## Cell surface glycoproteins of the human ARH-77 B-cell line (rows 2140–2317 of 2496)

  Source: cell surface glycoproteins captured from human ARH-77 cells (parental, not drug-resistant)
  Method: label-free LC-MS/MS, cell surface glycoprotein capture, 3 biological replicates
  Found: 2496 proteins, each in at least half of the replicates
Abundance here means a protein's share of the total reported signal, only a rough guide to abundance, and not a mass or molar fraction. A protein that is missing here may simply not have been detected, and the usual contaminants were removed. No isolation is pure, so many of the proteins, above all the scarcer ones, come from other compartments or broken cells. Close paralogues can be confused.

| rank | gene name | name | share (ppm) | found in | usual location |
| --- | --- | --- | --- | --- | --- |
| 2140 | CLIC4 | Chloride intracellular channel protein 4 | 12 | 2/3 | cytoplasm and cytoskeleton |
| 2141 | ATP5MK | ATP synthase F(0) complex subunit k, mitochondrial | 12 | 2/3 | mitochondrion |
| 2142 | RRP1 | Ribosomal RNA processing protein 1 homolog A | 12 | 3/3 | nucleus and nucleolus |
| 2143 | SF1 | Splicing factor 1 | 12 | 2/3 | nucleus |
| 2144 | NUP54 | Nucleoporin p54 | 12 | 2/3 | nucleus and nuclear pore complex |
| 2145 | SLAIN1 | SLAIN motif-containing protein 1 | 12 | 3/3 | cytoplasm and cytoskeleton |
| 2146 | STX4 | Syntaxin-4 | 12 | 3/3 | cell membrane and cell projection |
| 2147 | TRAPPC5 | Trafficking protein particle complex subunit 5 | 12 | 2/3 | Golgi and endoplasmic reticulum |
| 2148 | MGAT1 | Alpha-1,3-mannosyl-glycoprotein 2-beta-N-acetylglucosaminyltransferase | 12 | 3/3 | Golgi and cytoplasm |
| 2149 | FAM3C | Protein FAM3C | 12 | 3/3 | secreted and cytoplasmic vesicle |
| 2150 | DTX3L | E3 ubiquitin-protein ligase DTX3L | 12 | 3/3 | cytoplasm and nucleus |
| 2151 | MED14 | Mediator of RNA polymerase II transcription subunit 14 | 12 | 3/3 | nucleus |
| 2152 | RPS19BP1 | Active regulator of SIRT1 | 12 | 3/3 | nucleus and nucleolus |
| 2153 | CAPRIN1 | Caprin-1 | 12 | 2/3 | cytoplasm and cytoplasmic ribonucleoprotein granule |
| 2154 | TOR4A | Torsin-4A | 12 | 3/3 | membrane |
| 2155 | RCC1 | Regulator of chromosome condensation | 12 | 2/3 | nucleus and chromosome |
| 2156 | MESD | LRP chaperone MESD | 12 | 2/3 | endoplasmic reticulum |
| 2157 | SCYL1 | N-terminal kinase-like protein | 12 | 2/3 | cytoplasm and cytoskeleton |
| 2158 | PTCD2 | Pentatricopeptide repeat-containing protein 2, mitochondrial | 12 | 3/3 | mitochondrion |
| 2159 | MAPRE1 | Microtubule-associated protein RP/EB family member 1 | 12 | 3/3 | cytoplasm and cytoskeleton |
| 2160 | MRPL39 | Large ribosomal subunit protein mL39 | 12 | 2/3 | mitochondrion |
| 2161 | DCP1A | mRNA-decapping enzyme 1A | 12 | 3/3 | cytoplasm and p-body |
| 2162 | HSDL2 | Hydroxysteroid dehydrogenase-like protein 2 | 12 | 2/3 | peroxisome and mitochondrion |
| 2163 | PSMD8 | 26S proteasome non-ATPase regulatory subunit 8 | 12 | 3/3 |  |
| 2164 | NACC1 | Nucleus accumbens-associated protein 1 | 12 | 3/3 | nucleus and cytoplasm |
| 2165 | OBI1 | ORC ubiquitin ligase 1 | 12 | 3/3 | chromosome |
| 2166 | PALS2 | Protein PALS2 | 12 | 2/3 | membrane |
| 2167 | MRPS17 | Small ribosomal subunit protein uS17m | 12 | 2/3 | mitochondrion |
| 2168 | POLD2 | DNA polymerase delta subunit 2 | 11 | 2/3 | nucleus |
| 2169 | INTS6 | Integrator complex subunit 6 | 11 | 3/3 | nucleus and chromosome |
| 2170 | MRPS23 | Small ribosomal subunit protein mS23 | 11 | 3/3 | mitochondrion |
| 2171 | ATP8A1 | Phospholipid-transporting ATPase IA | 11 | 2/3 | cytoplasmic vesicle and secretory vesicle |
| 2172 | ZNF768 | Zinc finger protein 768 | 11 | 3/3 | nucleus and chromosome |
| 2173 | DPAGT1 | UDP-N-acetylglucosamine--dolichyl-phosphate N-acetylglucosaminephosphotransferase | 11 | 2/3 | endoplasmic reticulum |
| 2174 | NPLOC4 | Nuclear protein localization protein 4 homolog | 11 | 3/3 | cytoplasm and cytosol |
| 2175 | CNOT2 | CCR4-NOT transcription complex subunit 2 | 11 | 2/3 | cytoplasm and nucleus |
| 2176 | PPM1G | Protein phosphatase 1G | 11 | 3/3 | cytoplasm and membrane |
| 2177 | EIF2B2 | Translation initiation factor eIF2B subunit beta | 11 | 3/3 | cytoplasm and cytosol |
| 2178 | NR2C2 | Nuclear receptor subfamily 2 group C member 2 | 11 | 3/3 | nucleus |
| 2179 | PPA1 | Inorganic pyrophosphatase | 11 | 3/3 | cytoplasm |
| 2180 | NAE1 | NEDD8-activating enzyme E1 regulatory subunit | 11 | 3/3 | cell membrane |
| 2181 | BIRC6 | Dual E2 ubiquitin-conjugating enzyme/E3 ubiquitin-protein ligase BIRC6 | 11 | 3/3 | Golgi and endosome |
| 2182 | PPP3CA/PPP3CB | Protein phosphatase 3 catalytic subunit alpha | 11 | 2/3 | cytoplasm and cell membrane |
| 2183 | ECSIT | Evolutionarily conserved signaling intermediate in Toll pathway, mitochondrial | 11 | 2/3 | cytoplasm and nucleus |
| 2184 | PDCD4 | Programmed cell death protein 4 | 11 | 2/3 | nucleus and cytoplasm |
| 2185 | SLC9A7 | Sodium/hydrogen exchanger 7 | 11 | 3/3 | Golgi and recycling endosome membrane |
| 2186 | GCLM | Glutamate--cysteine ligase regulatory subunit | 11 | 3/3 |  |
| 2187 | NSD2 | Histone-lysine N-methyltransferase NSD2 | 11 | 3/3 | nucleus and chromosome |
| 2188 | DCAF1 | DDB1- and CUL4-associated factor 1 | 11 | 3/3 | cytoplasm and nucleus |
| 2189 | CSNK2B | Casein kinase II subunit beta | 11 | 2/3 | nucleus |
| 2190 | PSMA1 | Proteasome subunit alpha type-1 | 11 | 2/3 | cytoplasm and nucleus |
| 2191 | FKBP5 | Peptidyl-prolyl cis-trans isomerase FKBP5 | 11 | 3/3 | cytoplasm and nucleus |
| 2192 | YIPF4 | Protein YIPF4 | 11 | 3/3 | Golgi |
| 2193 | SLU7 | Pre-mRNA-splicing factor SLU7 | 11 | 3/3 | nucleus and cytoplasm |
| 2194 | CDKN2AIP | CDKN2A-interacting protein | 11 | 3/3 | nucleus and nucleoplasm |
| 2195 | FERMT3 | Fermitin family homolog 3 | 11 | 2/3 | cell projection and podosome |
| 2196 | SUN2 | SUN domain-containing protein 2 | 11 | 3/3 | nucleus and endosome membrane |
| 2197 | METTL15 | 12S rRNA N(4)-cytidine methyltransferase METTL15 | 11 | 3/3 | mitochondrion |
| 2198 | SLC22A23 | Solute carrier family 22 member 23 | 11 | 3/3 | membrane |
| 2199 | HK1 | Hexokinase-1 | 11 | 3/3 | mitochondrion and cytoplasm |
| 2200 | SPRYD3 | SPRY domain-containing protein 3 | 11 | 2/3 |  |
| 2201 | MAN1A2 | Mannosyl-oligosaccharide 1,2-alpha-mannosidase IB | 11 | 2/3 | Golgi |
| 2202 | PCMTD2 | Protein-L-isoaspartate O-methyltransferase domain-containing protein 2 | 11 | 3/3 | cytoplasm |
| 2203 | OLA1 | Obg-like ATPase 1 | 11 | 3/3 | cytoplasm and nucleus |
| 2204 | RHOA | Transforming protein RhoA | 11 | 3/3 | cell membrane and cytoplasm |
| 2205 | BRD2 | Bromodomain-containing protein 2 | 11 | 2/3 | nucleus and chromosome |
| 2206 | FNDC3A | Fibronectin type-III domain-containing protein 3A | 11 | 3/3 | Golgi |
| 2207 | SACM1L | Phosphatidylinositol-3-phosphatase SAC1 | 11 | 2/3 | endoplasmic reticulum and Golgi |
| 2208 | RELA | Transcription factor p65 | 11 | 3/3 | nucleus and cytoplasm |
| 2209 | EXOC8 | Exocyst complex component 8 | 11 | 3/3 | cytoplasm and perinuclear region |
| 2210 | THOC1 | THO complex subunit 1 | 10 | 2/3 | nucleus and nucleoplasm |
| 2211 | SNTB2 | Beta-2-syntrophin | 10 | 2/3 | membrane and cytoplasmic vesicle |
| 2212 | SSBP1 | Single-stranded DNA-binding protein, mitochondrial | 10 | 3/3 | mitochondrion |
| 2213 | IKBKB | Inhibitor of nuclear factor kappa-B kinase subunit beta | 10 | 3/3 | cytoplasm and nucleus |
| 2214 | BCCIP | BRCA2 and CDKN1A-interacting protein | 10 | 3/3 | nucleus and cytoplasm |
| 2215 | PIGG | GPI ethanolamine phosphate transferase 2, catalytic subunit | 10 | 2/3 | endoplasmic reticulum |
| 2216 | NGDN | Neuroguidin | 10 | 3/3 | nucleus and nucleolus |
| 2217 | COMMD2 | COMM domain-containing protein 2 | 10 | 2/3 | cytoplasm |
| 2218 | MUTYH | Adenine DNA glycosylase | 10 | 3/3 | nucleus and mitochondrion |
| 2219 | MED1 | Mediator of RNA polymerase II transcription subunit 1 | 10 | 3/3 | nucleus |
| 2220 | POLR3B | DNA-directed RNA polymerase III subunit RPC2 | 10 | 2/3 | nucleus and cytoplasm |
| 2221 | MARCKS | Myristoylated alanine-rich C-kinase substrate | 10 | 3/3 | cell membrane and cytoplasm |
| 2222 | RBM27 | RNA-binding protein 27 | 10 | 3/3 | cytoplasm and nucleus |
| 2223 | CNOT8 | CCR4-NOT transcription complex subunit 8 | 10 | 2/3 | cytoplasm and nucleus |
| 2224 | SLTM | SAFB-like transcription modulator | 10 | 3/3 | nucleus |
| 2225 | RNF2 | E3 ubiquitin-protein ligase RING2 | 10 | 2/3 | nucleus and cytoplasm |
| 2226 | PTPMT1 | Phosphatidylglycerophosphatase and protein-tyrosine phosphatase 1 | 10 | 3/3 | mitochondrion |
| 2227 | RAB43 | Ras-related protein Rab-43 | 10 | 2/3 | cytoplasmic vesicle and phagosome |
| 2228 | TONSL | Tonsoku-like protein | 10 | 3/3 | nucleus and chromosome |
| 2229 | VPS35 | Vacuolar protein sorting-associated protein 35 | 10 | 2/3 | cytoplasm and membrane |
| 2230 | COG2 | Conserved oligomeric Golgi complex subunit 2 | 10 | 2/3 | Golgi |
| 2231 | PRCP | Lysosomal Pro-X carboxypeptidase | 10 | 2/3 | lysosome |
| 2232 | FSCN1 | Fascin | 10 | 2/3 | cytoplasm and cytosol |
| 2233 | EXOC5 | Exocyst complex component 5 | 10 | 2/3 | cytoplasm and midbody |
| 2234 | CIAO2B | Cytosolic iron-sulfur assembly component 2B | 10 | 2/3 | nucleus and cytoplasm |
| 2235 | ZMPSTE24 | CAAX prenyl protease 1 homolog | 10 | 2/3 | endoplasmic reticulum and nucleus |
| 2236 | DYNC1I2 | Cytoplasmic dynein 1 intermediate chain 2 | 10 | 3/3 | cytoplasm and cytoskeleton |
| 2237 | RHOT1 | Mitochondrial Rho GTPase 1 | 10 | 2/3 | mitochondrion |
| 2238 | TRMT1 | tRNA (guanine(26)-N(2))-dimethyltransferase | 10 | 3/3 | mitochondrion and nucleus |
| 2239 | PRPSAP1 | Phosphoribosyl pyrophosphate synthase-associated protein 1 | 10 | 2/3 |  |
| 2240 | SCAF1 | Splicing factor, arginine/serine-rich 19 | 10 | 3/3 | nucleus |
| 2241 | KSR1 | Kinase suppressor of Ras 1 | 9.9 | 3/3 | cytoplasm and membrane |
| 2242 | ZC3H15 | Zinc finger CCCH domain-containing protein 15 | 9.9 | 3/3 | cytoplasm and nucleus |
| 2243 | SPOUT1 | 28S rRNA (uridine-N(3))-methyltransferase | 9.9 | 2/3 | cytoplasm and cytoskeleton |
| 2244 | RTN4 | Reticulon-4 | 9.9 | 2/3 | endoplasmic reticulum and cell membrane |
| 2245 | NEMF | Ribosome quality control complex subunit NEMF | 9.9 | 3/3 | cytoplasm and cytosol |
| 2246 | B4GALT3 | Beta-1,4-galactosyltransferase 3 | 9.8 | 2/3 | Golgi |
| 2247 | REXO4 | RNA exonuclease 4 | 9.8 | 3/3 | nucleus and nucleolus |
| 2248 | KIF20B | Kinesin-like protein KIF20B | 9.8 | 3/3 | nucleus and cytoplasm |
| 2249 | SYNGR2 | Synaptogyrin-2 | 9.8 | 3/3 | cytoplasmic vesicle membrane and cytoplasmic vesicle |
| 2250 | ACBD3 | Golgi resident protein GCP60 | 9.7 | 2/3 | Golgi and mitochondrion |
| 2251 | STAT5B/STAT5A | Signal transducer and activator of transcription 5B | 9.7 | 2/3 | cytoplasm and nucleus |
| 2252 | HARS2 | Histidine--tRNA ligase, mitochondrial | 9.7 | 3/3 | mitochondrion |
| 2253 | ANAPC1 | Anaphase-promoting complex subunit 1 | 9.7 | 2/3 |  |
| 2254 | STRAP | Serine-threonine kinase receptor-associated protein | 9.7 | 2/3 | cytoplasm and nucleus |
| 2255 | RTN1 | Reticulon-1 | 9.6 | 2/3 | endoplasmic reticulum and Golgi |
| 2256 | PGRMC2 | Membrane-associated progesterone receptor component 2 | 9.6 | 3/3 | membrane and nucleus |
| 2257 | CTDP1 | RNA polymerase II subunit A C-terminal domain phosphatase | 9.6 | 3/3 | nucleus and cytoplasm |
| 2258 | ADSL | Adenylosuccinate lyase | 9.6 | 3/3 |  |
| 2259 | INTS13 | Integrator complex subunit 13 | 9.6 | 3/3 | nucleus and cytoplasm |
| 2260 | TOMM70 | Mitochondrial import receptor subunit TOM70 | 9.5 | 2/3 | mitochondrion |
| 2261 | LTN1 | E3 ubiquitin-protein ligase listerin | 9.5 | 2/3 | cytoplasm and cytosol |
| 2262 | GOLM1 | Golgi membrane protein 1 | 9.5 | 2/3 | Golgi |
| 2263 | TAF5 | Transcription initiation factor TFIID subunit 5 | 9.5 | 3/3 | nucleus |
| 2264 | GPATCH8 | G patch domain-containing protein 8 | 9.4 | 3/3 |  |
| 2265 | MED16 | Mediator of RNA polymerase II transcription subunit 16 | 9.4 | 2/3 | nucleus |
| 2266 | IFRD1 | Interferon-related developmental regulator 1 | 9.4 | 2/3 |  |
| 2267 | SNW1 | SNW domain-containing protein 1 | 9.3 | 3/3 | nucleus |
| 2268 | HERC2 | E3 ubiquitin-protein ligase HERC2 | 9.3 | 3/3 | cytoplasm and cytoskeleton |
| 2269 | UBA2 | SUMO-activating enzyme subunit 2 | 9.3 | 2/3 | cytoplasm and nucleus |
| 2270 | FCRLA | Fc receptor-like A | 9.3 | 3/3 | cytoplasm |
| 2271 | NME2/NME2P1 | Nucleoside diphosphate kinase B | 9.3 | 2/3 | cytoplasm and cell projection |
| 2272 | RBM3 | RNA-binding protein 3 | 9.3 | 2/3 | nucleus and cytoplasm |
| 2273 | EZR | Ezrin | 9.2 | 2/3 | apical cell membrane and cell projection |
| 2274 | KRI1 | Protein KRI1 homolog | 9.2 | 2/3 |  |
| 2275 | DEK | Protein DEK | 9.2 | 2/3 | nucleus |
| 2276 | CD33 | Myeloid cell surface antigen CD33 | 9.2 | 3/3 | cell membrane and peroxisome |
| 2277 | SETD1A | Histone-lysine N-methyltransferase SETD1A | 9.1 | 3/3 | nucleus and chromosome |
| 2278 | SMARCD1 | SWI/SNF-related matrix-associated actin-dependent regulator of chromatin subfamily D member 1 | 9.1 | 3/3 | nucleus |
| 2279 | YTHDF3 | YTH domain-containing family protein 3 | 9.1 | 2/3 | cytoplasm and cytosol |
| 2280 | ZNF672 | Zinc finger protein 672 | 9.1 | 2/3 | nucleus |
| 2281 | TBC1D22A | TBC1 domain family member 22A | 9 | 3/3 |  |
| 2282 | HJURP | Holliday junction recognition protein | 9 | 2/3 | nucleus and nucleolus |
| 2283 | FUCA2 | Plasma alpha-L-fucosidase | 9 | 3/3 | secreted |
| 2284 | BRD3 | Bromodomain-containing protein 3 | 9 | 2/3 | nucleus and chromosome |
| 2285 | ILK | Scaffold protein ILK | 8.9 | 2/3 | cell junction and focal adhesion |
| 2286 | ERCC2 | General transcription and DNA repair factor IIH helicase subunit XPD | 8.9 | 2/3 | nucleus and cytoplasm |
| 2287 | ADGRL1 | Adhesion G protein-coupled receptor L1 | 8.9 | 2/3 | cell membrane and cell projection |
| 2288 | SMAP2 | Stromal membrane-associated protein 2 | 8.9 | 2/3 | cytoplasm |
| 2289 | GRSF1 | G-rich sequence factor 1 | 8.9 | 3/3 | mitochondrion and cytoplasm |
| 2290 | CYBA | Cytochrome b-245 light chain | 8.9 | 3/3 | cell membrane |
| 2291 | PLK1 | Serine/threonine-protein kinase PLK1 | 8.9 | 3/3 | nucleus and chromosome |
| 2292 | FKBP15 | FK506-binding protein 15 | 8.9 | 3/3 | cytoplasm and cell projection |
| 2293 | PISD | Phosphatidylserine decarboxylase proenzyme, mitochondrial | 8.9 | 2/3 | mitochondrion and cytoplasm |
| 2294 | WDR82 | WD repeat-containing protein 82 | 8.8 | 2/3 | nucleus and chromosome |
| 2295 | PREB | Guanine nucleotide-exchange factor SEC12 | 8.8 | 3/3 | endoplasmic reticulum and nucleus |
| 2296 | AFTPH | Aftiphilin | 8.8 | 3/3 | cytoplasm and perinuclear region |
| 2297 | SLC16A7 | Monocarboxylate transporter 2 | 8.7 | 3/3 | cell membrane and basolateral cell membrane |
| 2298 | FASTKD3 | FAST kinase domain-containing protein 3, mitochondrial | 8.7 | 3/3 | mitochondrion |
| 2299 | SARNP | SAP domain-containing ribonucleoprotein | 8.7 | 3/3 | nucleus |
| 2300 | MIA2 | Melanoma inhibitory activity protein 2 | 8.7 | 2/3 | endoplasmic reticulum |
| 2301 | SYNE3 | Nesprin-3 | 8.6 | 2/3 | nucleus and rough endoplasmic reticulum |
| 2302 | CHMP4B | Charged multivesicular body protein 4b | 8.6 | 3/3 | cytoplasm and cytosol |
| 2303 | RAVER1 | Ribonucleoprotein PTB-binding 1 | 8.6 | 3/3 | nucleus and cytoplasm |
| 2304 | RRAGA/RRAGB | Ras-related GTP-binding protein A | 8.6 | 2/3 | cytoplasm and nucleus |
| 2305 | CHD8 | Chromodomain-helicase-DNA-binding protein 8 | 8.6 | 2/3 | nucleus |
| 2306 | LARP7 | La-related protein 7 | 8.6 | 3/3 | nucleus and nucleoplasm |
| 2307 | GNG7 | Guanine nucleotide-binding protein G(I)/G(S)/G(O) subunit gamma-7 | 8.5 | 2/3 | cell membrane |
| 2308 | XRCC3 | DNA repair protein XRCC3 | 8.5 | 3/3 | nucleus and cytoplasm |
| 2309 | CBX4 | E3 SUMO-protein ligase CBX4 | 8.5 | 3/3 | nucleus |
| 2310 | WDR76 | WD repeat-containing protein 76 | 8.5 | 3/3 |  |
| 2311 | GMPPA | Mannose-1-phosphate guanylyltransferase regulatory subunit alpha | 8.5 | 2/3 | cytoplasm |
| 2312 | GALNT2 | Polypeptide N-acetylgalactosaminyltransferase 2 | 8.4 | 3/3 | Golgi and secreted |
| 2313 | KEAP1 | Kelch-like ECH-associated protein 1 | 8.4 | 2/3 | cytoplasm and nucleus |
| 2314 | MORC2 | ATPase MORC2 | 8.4 | 3/3 | nucleus and cytoplasm |
| 2315 | LAMP2 | Lysosome-associated membrane glycoprotein 2 | 8.4 | 2/3 | lysosome and endosome membrane |
| 2316 | PDPR | Pyruvate dehydrogenase phosphatase regulatory subunit, mitochondrial | 8.3 | 3/3 | mitochondrion |
| 2317 | MAN1A1 | Mannosyl-oligosaccharide 1,2-alpha-mannosidase IA | 8.3 | 2/3 | Golgi |